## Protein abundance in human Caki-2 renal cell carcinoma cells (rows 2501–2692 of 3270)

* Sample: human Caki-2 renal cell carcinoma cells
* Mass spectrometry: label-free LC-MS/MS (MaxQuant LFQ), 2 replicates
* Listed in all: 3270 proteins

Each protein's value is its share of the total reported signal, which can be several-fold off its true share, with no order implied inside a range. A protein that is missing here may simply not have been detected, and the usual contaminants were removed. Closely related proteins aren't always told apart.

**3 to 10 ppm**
ACADS (Short-chain specific acyl-CoA dehydrogenase, mitochondrial); ANKRD17 (Ankyrin repeat domain-containing protein 17); ANKRD44 (Serine/threonine-protein phosphatase 6 regulatory ankyrin repeat subunit B); ARMCX3 (Armadillo repeat-containing X-linked protein 3); ASB9 (Ankyrin repeat and SOCS box protein 9); ASCC3 (Activating signal cointegrator 1 complex subunit 3); ATL2 (Atlastin-2); AXL (Tyrosine-protein kinase receptor UFO); BCAM (Basal cell adhesion molecule); BCAS2 (Pre-mRNA-splicing factor SPF27); BCHE (Cholinesterase); BCKDK (Branched-chain alpha-ketoacid dehydrogenase kinase); BICC1 (Protein bicaudal C homolog 1); BLOC1S2 (Biogenesis of lysosome-related organelles complex 1 subunit 2); BMI1 (Polycomb complex protein BMI-1); BPNT2 (Golgi-resident adenosine 3',5'-bisphosphate 3'-phosphatase); C5orf22 (UPF0489 protein C5orf22); CCDC86 (Coiled-coil domain-containing protein 86); CCNK (Cyclin-K); CD40 (Tumor necrosis factor receptor superfamily member 5); CD99 (CD99 antigen); CDK7/DCLK3 (Cyclin-dependent kinase 7); CHMP2B (Charged multivesicular body protein 2b); CLIP1 (CAP-Gly domain-containing linker protein 1).
CLU (Clusterin); CMC4 (Cx9C motif-containing protein 4); CNOT2 (CCR4-NOT transcription complex subunit 2); CNOT9 (CCR4-NOT transcription complex subunit 9); COG4 (Conserved oligomeric Golgi complex subunit 4); COPS7B (COP9 signalosome complex subunit 7b); CPSF2 (Cleavage and polyadenylation specificity factor subunit 2); CSTF3 (Cleavage stimulation factor subunit 3); CXADR (Coxsackievirus and adenovirus receptor); CYFIP2 (Cytoplasmic FMR1-interacting protein 2); CYP2S1 (Cytochrome P450 2S1); CYSTM1 (Cysteine-rich and transmembrane domain-containing protein 1); DARS2 (Aspartate--tRNA ligase, mitochondrial); DBR1 (Lariat debranching enzyme); DCAF13 (DDB1- and CUL4-associated factor 13); DCAF7 (DDB1- and CUL4-associated factor 7); DCBLD2 (Discoidin, CUB and LCCL domain-containing protein 2); DENND10/DENND10P1 (DENN domain-containing protein 10); DFFA (DNA fragmentation factor subunit alpha); DHRS3 (Short-chain dehydrogenase/reductase 3); DPP9 (Dipeptidyl peptidase 9); DTX3L (E3 ubiquitin-protein ligase DTX3L); DUSP23 (Dual specificity protein phosphatase 23); DYNLL2 (Dynein light chain 2, cytoplasmic).
DYNLT3 (Dynein light chain Tctex-type 3); EIF5A2 (Eukaryotic translation initiation factor 5A-2); EMC8 (ER membrane protein complex subunit 8); EML2 (Echinoderm microtubule-associated protein-like 2); ENO3 (Beta-enolase); EXOC5 (Exocyst complex component 5); EXOSC1 (Exosome complex component CSL4); EXOSC2 (Exosome complex component RRP4); EXOSC3 (Exosome complex component RRP40); FAM50A/FAM50B (Protein FAM50A); FBXL18 (F-box/LRR-repeat protein 18); FBXO7 (F-box only protein 7); FIS1 (Mitochondrial fission 1 protein); GAK (Cyclin-G-associated kinase); GATC (Glutamyl-tRNA(Gln) amidotransferase subunit C, mitochondrial); GCA (Grancalcin); GNA11/GNAQ/GNA14 (Guanine nucleotide-binding protein subunit alpha-11); GNL2 (Nucleolar GTP-binding protein 2); GNL3L (Guanine nucleotide-binding protein-like 3-like protein); GPX2 (Glutathione peroxidase 2); GSDME (Gasdermin-E); GTF2E1 (General transcription factor IIE subunit 1); GYG1 (Glycogenin-1); H1-10 (Histone H1.10).
HAUS6 (HAUS augmin-like complex subunit 6); HCCS (Holocytochrome c-type synthase); HEBP2 (Heme-binding protein 2); HECTD1 (E3 ubiquitin-protein ligase HECTD1); HELLS (Lymphoid-specific helicase); HS1BP3 (HCLS1-binding protein 3); KIF2C (Kinesin-like protein KIF2C); KIRREL1 (Kin of IRRE-like protein 1); KPNA3 (Importin subunit alpha-4); LIG3 (DNA ligase 3); MED15 (Mediator of RNA polymerase II transcription subunit 15); MON2 (Protein MON2 homolog); MPG (DNA-3-methyladenine glycosylase); MRPL19 (Large ribosomal subunit protein bL19m); MRPL23 (Large ribosomal subunit protein uL23m); MRPL58 (Large ribosomal subunit protein mL62); MRPS26 (Small ribosomal subunit protein mS26); MRPS28 (Small ribosomal subunit protein bS1m); MSI2 (RNA-binding protein Musashi homolog 2); MTOR (Serine/threonine-protein kinase mTOR); MTR (Methionine synthase); MVD (Diphosphomevalonate decarboxylase); MYEF2 (Myelin expression factor 2); NELFCD (Negative elongation factor C/D).
NMES1 (Normal mucosa of esophagus-specific gene 1 protein); NNMT (Nicotinamide N-methyltransferase); NPM3 (Nucleoplasmin-3); NQO2 (Ribosyldihydronicotinamide dehydrogenase [quinone]); NR0B1 (Nuclear receptor subfamily 0 group B member 1); NUBP1 (Cytosolic Fe-S cluster assembly factor NUBP1); NUBP2 (Cytosolic Fe-S cluster assembly factor NUBP2); NUMB (Protein numb homolog); OCC1 (Overexpressed in colon carcinoma 1 protein); PCID2 (PCI domain-containing protein 2); PDHX (Pyruvate dehydrogenase protein X component, mitochondrial); PEF1 (Peflin); PHF14 (PHD finger protein 14); PIGS (GPI-anchor transamidase component PIGS); PIH1D1 (PIH1 domain-containing protein 1); PIK3R1/PIK3R3 (Phosphatidylinositol 3-kinase regulatory subunit alpha); PKIB (cAMP-dependent protein kinase inhibitor beta); PLCG1 (1-phosphatidylinositol 4,5-bisphosphate phosphodiesterase gamma-1); PLD3 (5'-3' exonuclease PLD3); PLEKHA5 (Pleckstrin homology domain-containing family A member 5); PNKP (Bifunctional polynucleotide phosphatase/kinase); POLD2 (DNA polymerase delta subunit 2); POLR1D (DNA-directed RNA polymerases I and III subunit RPAC2); POLR1F (DNA-directed RNA polymerase I subunit RPA43).
POLR2A (DNA-directed RNA polymerase II subunit RPB1); POLR2E (DNA-directed RNA polymerases I, II, and III subunit RPABC1); POLR2I (DNA-directed RNA polymerase II subunit RPB9); POLR2L (DNA-directed RNA polymerases I, II, and III subunit RPABC5); POMP (Proteasome maturation protein); PPIL4 (Peptidyl-prolyl cis-trans isomerase-like 4); PPM1B (Protein phosphatase 1B); PPP1R7 (Protein phosphatase 1 regulatory subunit 7); PPP2R5A (Serine/threonine-protein phosphatase 2A 56 kDa regulatory subunit alpha isoform); PPP2R5D (Serine/threonine-protein phosphatase 2A 56 kDa regulatory subunit delta isoform); PSME3IP1 (PSME3-interacting protein); PURA (Transcriptional activator protein Pur-alpha); PURB (Transcriptional regulator protein Pur-beta); Q6ZSR9 (Uncharacterized protein FLJ45252); QKI (KH domain-containing RNA-binding protein QKI); RAB23 (Ras-related protein Rab-23); RAB3D (Ras-related protein Rab-3D); RBBP5 (Retinoblastoma-binding protein 5); RBFOX2 (RNA binding protein fox-1 homolog 2); RHOF (Rho-related GTP-binding protein RhoF); RIF1 (Telomere-associated protein RIF1); RIN1 (Ras and Rab interactor 1); ROMO1 (Reactive oxygen species modulator 1); RPP30 (Ribonuclease P protein subunit p30).
RRP8 (Ribosomal RNA-processing protein 8); SACM1L (Phosphatidylinositol-3-phosphatase SAC1); SAMHD1 (Deoxynucleoside triphosphate triphosphohydrolase SAMHD1); SAP30BP (SAP30-binding protein); SBNO1/SBNO2 (Protein strawberry notch homolog 1); SCAF4 (SR-related and CTD-associated factor 4); SCO2 (Protein SCO2 homolog, mitochondrial); SCRIB (Protein scribble homolog); SCRN2 (Secernin-2); SEPTIN6 (Septin-6); SERINC1 (Serine incorporator 1); SH3GLB1 (Endophilin-B1); SLC25A24 (Mitochondrial adenyl nucleotide antiporter SLC25A24); SLC4A4 (Electrogenic sodium bicarbonate cotransporter 1); SLC6A6 (Sodium- and chloride-dependent taurine transporter); SMG8 (Nonsense-mediated mRNA decay factor SMG8); SPC25 (Kinetochore protein Spc25); SPPL2A (Signal peptide peptidase-like 2A); STAU2 (Double-stranded RNA-binding protein Staufen homolog 2); STK10 (Serine/threonine-protein kinase 10); STK26/STK25 (Serine/threonine-protein kinase 26); SYMPK (Symplekin); TBC1D9B (TBC1 domain family member 9B); TEX10 (Testis-expressed protein 10).
TIMM8B (Mitochondrial import inner membrane translocase subunit Tim8 B); TMA16 (Translation machinery-associated protein 16); TMEM106B (Transmembrane protein 106B); TMSB15B/TMSB15A (Thymosin beta-15B); TMUB2 (Transmembrane and ubiquitin-like domain-containing protein 2); TNFRSF10B (Tumor necrosis factor receptor superfamily member 10B); TNRC6B (Trinucleotide repeat-containing gene 6B protein); TOP2B (DNA topoisomerase 2-beta); TRAM1 (Translocating chain-associated membrane protein 1); TRIM21 (E3 ubiquitin-protein ligase TRIM21); TRNT1 (CCA tRNA nucleotidyltransferase 1, mitochondrial); TSPAN6 (Tetraspanin-6); TTYH3 (Protein tweety homolog 3); UACA (Uveal autoantigen with coiled-coil domains and ankyrin repeats); UBQLN2 (Ubiquilin-2); UROD (Uroporphyrinogen decarboxylase); VPS4A/FIGNL1 (Vacuolar protein sorting-associated protein 4A); YME1L1 (ATP-dependent zinc metalloprotease YME1L1); YTHDC1 (YTH domain-containing protein 1); YY1/ZFP42 (Transcriptional repressor protein YY1); ZCCHC8 (Zinc finger CCHC domain-containing protein 8); ZFAND1 (AN1-type zinc finger protein 1); ZNF622 (Cytoplasmic 60S subunit biogenesis factor ZNF622); ZRANB2 (Zinc finger Ran-binding domain-containing protein 2).